== Sus scrofa Uncharacterized protein (GATB) [ENSSSCP00000009619] ==

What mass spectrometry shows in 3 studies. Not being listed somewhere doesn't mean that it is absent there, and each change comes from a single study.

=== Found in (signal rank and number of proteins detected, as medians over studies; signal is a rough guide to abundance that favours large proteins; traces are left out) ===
left ventricle [no. 2000 of 5000 (1 study)]
right ventricle [no. 2300 of 5000 (1 study)]
left atrium [no. 2400 of 5200 (1 study)]
right atrium [no. 2800 of 5200 (1 study)]
anterior pituitary cells [no. 3400 of 6400 (1 study)]
pancreatic ductal organoids [no. 4800 of 8300 (1 study)]